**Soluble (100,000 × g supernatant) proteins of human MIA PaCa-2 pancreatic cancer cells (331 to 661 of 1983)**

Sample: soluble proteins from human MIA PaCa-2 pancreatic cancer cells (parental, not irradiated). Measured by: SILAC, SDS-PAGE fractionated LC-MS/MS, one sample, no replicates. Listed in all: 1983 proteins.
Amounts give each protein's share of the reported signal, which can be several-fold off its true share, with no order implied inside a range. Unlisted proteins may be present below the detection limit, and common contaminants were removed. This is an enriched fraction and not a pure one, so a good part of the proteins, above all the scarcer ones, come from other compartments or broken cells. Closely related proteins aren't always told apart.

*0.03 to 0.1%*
- ADSL
- AK1	annotated in: cytoplasm
- ALDH1B1	annotated in: mitochondrion
- ARPC4	annotated in: cytoplasm and cytoskeleton
- ASNS
- ATP6V1A	annotated in: cytoplasm and cytosol
- BCCIP	annotated in: nucleus and cytoplasm
- CAND1	annotated in: cytoplasm and nucleus
- CAPG	annotated in: nucleus and cytoplasm
- CAPZA2
- CDV3	annotated in: cytoplasm
- CHORDC1
- CLUH	annotated in: cytoplasm and cytoplasmic granule
- CSE1L	annotated in: cytoplasm and nucleus
- CTPS1	annotated in: cytoplasm and cytosol
- DCXR	annotated in: membrane
- DLD	annotated in: mitochondrion and nucleus
- DST	annotated in: cytoplasm and cytoskeleton
- DTYMK
- ELOC	annotated in: nucleus
- ESD	annotated in: cytoplasm and cytoplasmic vesicle
- FKBP10	annotated in: endoplasmic reticulum
- FKBP3	annotated in: nucleus
- GNPDA1	annotated in: cytoplasm
- GNPDA2	annotated in: cytoplasm
- GRPEL1	annotated in: mitochondrion
- GSR	annotated in: mitochondrion and cytoplasm
- HIBCH	annotated in: mitochondrion
- IDH3A	annotated in: mitochondrion
- IPO7	annotated in: cytoplasm and nucleus
- LASP1	annotated in: cytoplasm and cell cortex
- MAPRE1	annotated in: cytoplasm and cytoskeleton
- MCCC2	annotated in: mitochondrion
- MYL12A/MYL12B/MYL9
- NLN	annotated in: mitochondrion and cytoplasm
- PAFAH1B2	annotated in: cytoplasm
- PAFAH1B3	annotated in: cytoplasm
- PBDC1
- PGM1	annotated in: cytoplasm
- PITPNB	annotated in: Golgi and endoplasmic reticulum
- PLIN3	annotated in: lipid droplet and endosome membrane
- PLPBP
- PPP1R7	annotated in: nucleus
- PSMA5	annotated in: cytoplasm and nucleus
- PSMA7/PSMA8	annotated in: cytoplasm and nucleus
- PSMD2
- PSMD5
- PSME3	annotated in: nucleus and cytoplasm
- RAD23B	annotated in: nucleus and cytoplasm
- RO60	annotated in: cytoplasm
- SCP2	annotated in: peroxisome and cytoplasm
- SDHA	annotated in: mitochondrion
- SEPTIN2	annotated in: cytoplasm and cytoskeleton
- SNCG	annotated in: cytoplasm and perinuclear region
- STAT1	annotated in: cytoplasm and nucleus
- THOP1	annotated in: cytoplasm
- TP53I3
- TSN	annotated in: cytoplasm and nucleus
- TYMS	annotated in: nucleus and cytoplasm
- UCHL3	annotated in: cytoplasm
- UGP2	annotated in: cytoplasm
- VASP	annotated in: cytoplasm and cytoskeleton
- VCP	annotated in: cytoplasm and cytosol
- YBX1	annotated in: cytoplasm and nucleus

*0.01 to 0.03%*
- AASDHPPT	annotated in: cytoplasm and cytosol
- ABHD10	annotated in: mitochondrion
- ABHD11	annotated in: mitochondrion
- ABHD14B	annotated in: cytoplasm and nucleus
- ACAD9	annotated in: mitochondrion
- ACADM	annotated in: mitochondrion
- ACADSB	annotated in: mitochondrion
- ACADVL	annotated in: mitochondrion
- ACY1	annotated in: cytoplasm
- ADIRF	annotated in: nucleus
- ADK	annotated in: nucleus and cytoplasm
- AK4	annotated in: mitochondrion
- ALDH18A1	annotated in: mitochondrion
- ALDH4A1	annotated in: mitochondrion
- ALDH6A1	annotated in: mitochondrion
- ANXA1	annotated in: nucleus and cytoplasm
- ANXA2/ANXA2P2	annotated in: secreted and extracellular space
- AP1M1	annotated in: Golgi and cytoplasmic vesicle
- AP2B1	annotated in: cell membrane and membrane
- APEX1	annotated in: nucleus and nucleolus
- ARF4	annotated in: Golgi and membrane
- ARL2	annotated in: mitochondrion and cytoplasm
- ARL3	annotated in: Golgi and cytoplasm
- ARMT1
- ARPC1B	annotated in: cytoplasm and cytoskeleton
- ASL
- ASMTL
- ATP2B1/ATP2B2/ATP2B3	annotated in: cell membrane and basolateral cell membrane
- ATP6V1B2	annotated in: apical cell membrane and melanosome
- BLMH	annotated in: cytoplasm and cytoplasmic granule
- BLVRA	annotated in: cytoplasm and cytosol
- BOLA2	annotated in: cytoplasm and nucleus
- BPNT1
- BUB3	annotated in: nucleus and chromosome
- CAB39	annotated in: cytoplasm
- CAPN2	annotated in: cytoplasm and cell membrane
- CBFB	annotated in: nucleus
- CBR3	annotated in: cytoplasm
- CBS	annotated in: cytoplasm and nucleus
- CCAR2	annotated in: nucleus and cytoplasm
- CCT3	annotated in: cytoplasm
- CCT5	annotated in: cytoplasm and cytoskeleton
- CCT6A	annotated in: cytoplasm
- CHMP4B	annotated in: cytoplasm and cytosol
- CIAPIN1	annotated in: cytoplasm and nucleus
- CLIC4	annotated in: cytoplasm and cytoskeleton
- CLPP	annotated in: mitochondrion
- CLTA	annotated in: cytoplasmic vesicle membrane and membrane
- CMBL	annotated in: cytoplasm and cytosol
- COPS2	annotated in: cytoplasm and nucleus
- COPS3	annotated in: cytoplasm and nucleus
- COPS4	annotated in: cytoplasm and nucleus
- COPS5	annotated in: cytoplasm and cytosol
- CORO1B	annotated in: cytoplasm and cytoskeleton
- CPOX	annotated in: mitochondrion
- CRK	annotated in: cytoplasm and cell membrane
- CTPS2
- CTSB	annotated in: lysosome and melanosome
- CTSD	annotated in: lysosome and melanosome
- DDAH1
- DDX19A/DDX19B	annotated in: cytoplasm and nucleus
- DHFR	annotated in: mitochondrion and cytoplasm
- DHX15	annotated in: nucleus and nucleolus
- DNM1L	annotated in: cytoplasm and cytosol
- DPP3	annotated in: cytoplasm and cytosol
- DPYSL2	annotated in: cytoplasm and cytosol
- DSTN
- DUSP3	annotated in: nucleus and cytoplasm
- DUT	annotated in: nucleus and mitochondrion
- DYNC1H1	annotated in: cytoplasm and cytoskeleton
- DYNLRB1/DYNLRB2	annotated in: cytoplasm and cytoskeleton
- ECH1	annotated in: mitochondrion and peroxisome
- ECI1	annotated in: mitochondrion
- EEA1	annotated in: cytoplasm and early endosome membrane
- EEF1A2	annotated in: endoplasmic reticulum
- EEF1B2
- EFHD2	annotated in: membrane raft
- EHD1	annotated in: recycling endosome membrane and early endosome membrane
- EIF2S1	annotated in: cytoplasm and stress granule
- EIF2S3/EIF2S3B	annotated in: cytoplasm and cytosol
- EIF4A2
- EIF4E	annotated in: cytoplasm and p-body
- EIF5	annotated in: cytoplasm
- EIF6	annotated in: cytoplasm and nucleus
- ENO2	annotated in: cytoplasm and cell membrane
- ENSA	annotated in: cytoplasm
- ERP44	annotated in: endoplasmic reticulum
- FABP5	annotated in: cytoplasm and nucleus
- FAM136A
- FDXR	annotated in: mitochondrion
- FLII	annotated in: nucleus and cytoplasm
- G3BP1	annotated in: cytoplasm and cytosol
- GALK1
- GATD3	annotated in: mitochondrion
- GCLM
- GDI1	annotated in: cytoplasm and Golgi
- GFM1	annotated in: mitochondrion
- GGCT
- GLRX5	annotated in: mitochondrion
- GPD1L	annotated in: cytoplasm
- GSN	annotated in: cytoplasm and cytoskeleton
- GSPT2	annotated in: cytoplasm
- GSTK1	annotated in: peroxisome
- GSTM3	annotated in: cytoplasm
- GSTT2B/GSTT2	annotated in: cytoplasm and cytosol
- H2AC14/H2AC12/H2AJ/…	annotated in: nucleus and chromosome
- H3C15/H3-4/H3-3A/…	annotated in: nucleus and chromosome
- HADHA	annotated in: mitochondrion
- HAT1	annotated in: nucleus and mitochondrion
- HDDC2
- HEXA	annotated in: lysosome
- HIBADH	annotated in: mitochondrion
- HMGB1	annotated in: nucleus and chromosome
- HMGCS1	annotated in: cytoplasm
- HNRNPA1/HNRNPA1L2	annotated in: nucleus and cytoplasm
- HNRNPA2B1	annotated in: nucleus and nucleoplasm
- HNRNPD	annotated in: nucleus and cytoplasm
- HNRNPF	annotated in: nucleus and nucleoplasm
- HNRNPH1/HNRNPH2	annotated in: nucleus and nucleoplasm
- HNRNPM	annotated in: nucleus and nucleolus
- HNRNPU	annotated in: nucleus and chromosome
- HSD17B10	annotated in: mitochondrion
- HSD17B4	annotated in: peroxisome
- HSDL2	annotated in: peroxisome and mitochondrion
- HSPBP1
- IDE	annotated in: cytoplasm and cytosol
- IDH3B	annotated in: mitochondrion
- IDI1	annotated in: peroxisome
- ILF2	annotated in: nucleus and nucleolus
- ISOC1
- ITPA	annotated in: cytoplasm
- JPT1	annotated in: nucleus and cytoplasm
- KLC1	annotated in: cell projection and growth cone
- KPNA2	annotated in: cytoplasm and nucleus
- KYAT3
- LANCL1	annotated in: cytoplasm and cell membrane
- LGALS1	annotated in: secreted and extracellular space
- LIMA1	annotated in: cytoplasm and cell junction
- LMNB1	annotated in: nucleus
- LONP1	annotated in: mitochondrion
- LRRFIP1	annotated in: nucleus and cytoplasm
- LYPLAL1	annotated in: cytoplasm and cytosol
- MAGOH	annotated in: nucleus and cytoplasm
- MAPK3	annotated in: cytoplasm and nucleus
- MCM2	annotated in: nucleus and chromosome
- MCM3	annotated in: nucleus and chromosome
- MCM6	annotated in: nucleus and chromosome
- MCM7	annotated in: nucleus and chromosome
- ME1	annotated in: cytoplasm
- MEMO1
- MPST	annotated in: cytoplasm and mitochondrion
- MTPN	annotated in: cytoplasm and nucleus
- MYDGF	annotated in: secreted and endoplasmic reticulum
- MYG1	annotated in: nucleus and nucleoplasm
- MYH10	annotated in: cell projection and lamellipodium
- NAA10	annotated in: cytoplasm and nucleus
- NAA15	annotated in: cytoplasm and nucleus
- NAA50	annotated in: cytoplasm and nucleus
- NAE1	annotated in: cell membrane
- NAP1L4	annotated in: nucleus and cytoplasm
- NAXE	annotated in: mitochondrion and secreted
- NENF	annotated in: secreted and extracellular space
- NIPSNAP1	annotated in: mitochondrion
- NRBP1	annotated in: cytoplasm and cell cortex
- NRDC	annotated in: mitochondrion and cell projection
- NSUN2	annotated in: nucleus and nucleolus
- NT5DC1
- NUCB2	annotated in: Golgi and membrane
- NUDCD2	annotated in: chromosome and centromere
- NUDT19	annotated in: peroxisome
- NUMA1	annotated in: nucleus and nucleoplasm
- OGA	annotated in: nucleus and cytoplasm
- PA2G4	annotated in: cytoplasm and nucleus
- PBK
- PCBD1	annotated in: cytoplasm and nucleus
- PCBP2	annotated in: nucleus and cytoplasm
- PDXK	annotated in: cytoplasm and cytosol
- PFDN1
- PFDN2	annotated in: nucleus and cytoplasm
- PFDN5	annotated in: nucleus and cytoplasm
- PFDN6
- PFKP	annotated in: cytoplasm
- PFN2	annotated in: cytoplasm and cytoskeleton
- PGLS	annotated in: cytoplasm
- PGM2	annotated in: cytoplasm and cytosol
- PM20D2
- PMPCB	annotated in: mitochondrion
- POFUT1	annotated in: endoplasmic reticulum
- POLDIP2	annotated in: mitochondrion and nucleus
- PPA2	annotated in: mitochondrion
- PPCS
- PPID	annotated in: cytoplasm and nucleus
- PPME1
- PREP	annotated in: cytoplasm
- PRKAR1A	annotated in: cell membrane
- PSAP	annotated in: lysosome and secreted
- PSMA1	annotated in: cytoplasm and nucleus
- PSMA4	annotated in: cytoplasm and nucleus
- PSMA6	annotated in: cytoplasm and nucleus
- PSMC2	annotated in: cytoplasm
- PSMD11	annotated in: nucleus and cytoplasm
- PSME2
- PSMG1	annotated in: cytoplasm and endoplasmic reticulum
- PSMG2	annotated in: nucleus
- PTBP1	annotated in: nucleus
- PTGES3	annotated in: cytoplasm
- PTPA	annotated in: cytoplasm and nucleus
- PTPN11	annotated in: cytoplasm and nucleus
- PTRHD1
- PYGL	annotated in: cytoplasm and cytosol
- QDPR
- RAB10	annotated in: cytoplasmic vesicle membrane and Golgi
- RAB11B	annotated in: recycling endosome membrane and cytoplasmic vesicle
- RAB7A	annotated in: cytoplasmic vesicle and phagosome membrane
- RAC1	annotated in: cell membrane and melanosome
- RANGAP1	annotated in: cytoplasm and nucleus
- RDX	annotated in: cell membrane and cytoplasm
- RRM2	annotated in: cytoplasm and nucleus
- RSU1
- RUVBL1	annotated in: nucleus and nucleoplasm
- S100A13	annotated in: cytoplasm and secreted
- SAR1B	annotated in: endoplasmic reticulum and Golgi
- SBDS	annotated in: cytoplasm and nucleus
- SDF4	annotated in: Golgi and cytoplasm
- SEPTIN11	annotated in: cytoplasm and cytoskeleton
- SEPTIN9	annotated in: cytoplasm and cytoskeleton
- SFN	annotated in: cytoplasm and nucleus
- SGTA	annotated in: cytoplasm and nucleus
- SH3GL1	annotated in: cytoplasm and early endosome membrane
- SKP1
- SLIRP	annotated in: mitochondrion and nucleus
- SNX2	annotated in: early endosome membrane and cell projection
- SOD2	annotated in: mitochondrion
- SPAG9	annotated in: cytoplasm and perinuclear region
- SRP14	annotated in: cytoplasm
- SSBP1	annotated in: mitochondrion
- SUCLA2	annotated in: mitochondrion
- SUGT1	annotated in: cytoplasm and nucleus
- SUMO2	annotated in: nucleus and pml body
- TBCB	annotated in: cytoplasm and cytoskeleton
- TBCD	annotated in: cell junction and tight junction
- TBCE	annotated in: cytoplasm and cytoskeleton
- TCEA1	annotated in: nucleus
- THUMPD1
- TMOD3	annotated in: cytoplasm and cytoskeleton
- TMSB10	annotated in: cytoplasm and cytoskeleton
- TOMM34	annotated in: cytoplasm and mitochondrion
- TRIP13
- TRMT112	annotated in: nucleus and nucleoplasm
- TSFM	annotated in: mitochondrion
- TSNAX	annotated in: cytoplasm and perinuclear region
- TUBB4A	annotated in: cytoplasm and cytoskeleton
- TXNDC17	annotated in: cytoplasm
- UBA3
- UBE2D3/UBE2D2	annotated in: cell membrane and endosome membrane
- UBE2M
- UBLCP1	annotated in: nucleus
- UBQLN2	annotated in: cytoplasm and nucleus
- UMPS
- UROD	annotated in: cytoplasm and cytosol
- USP14	annotated in: cytoplasm and cell membrane
- VPS26A	annotated in: cytoplasm and endosome membrane
- VPS35	annotated in: cytoplasm and membrane
- VPS4B	annotated in: late endosome membrane
- VTA1	annotated in: cytoplasm and endosome membrane
- XPO1	annotated in: cytoplasm and nucleus
- XRCC6	annotated in: nucleus and chromosome